**Cardiac plasma metabolites in high-fat-fed male C57BL/6J mice given metronidazole versus plain water**

Male C57BL/6J mice on a 60%-fat diet received either plain water or metronidazole at 1 g/L in their drinking water for about 12 weeks. Metronidazole is a nitroimidazole antibiotic that kills anaerobic bacteria and so reshapes the gut microbiota. Cardiac puncture plasma was profiled by hydrophilic-interaction LC-MS in positive mode.

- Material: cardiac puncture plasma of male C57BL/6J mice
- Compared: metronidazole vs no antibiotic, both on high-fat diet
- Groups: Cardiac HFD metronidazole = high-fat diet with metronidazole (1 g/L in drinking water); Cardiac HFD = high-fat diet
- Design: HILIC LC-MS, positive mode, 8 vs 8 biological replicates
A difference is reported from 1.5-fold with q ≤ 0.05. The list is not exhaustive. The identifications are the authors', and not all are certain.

Of 128 compounds compared, 2 were higher and none lower in “Cardiac HFD metronidazole” than in “Cardiac HFD”.

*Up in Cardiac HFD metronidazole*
name	fold	replicates_agreeing
Metronidazole	400×	8/8
Imidazolepropionic acid	9.7×	8/8

The antibiotic itself is readily detected in systemic plasma. Imidazolepropionic acid, which gut bacteria make from histidine and which has been linked to impaired insulin signalling, is also higher.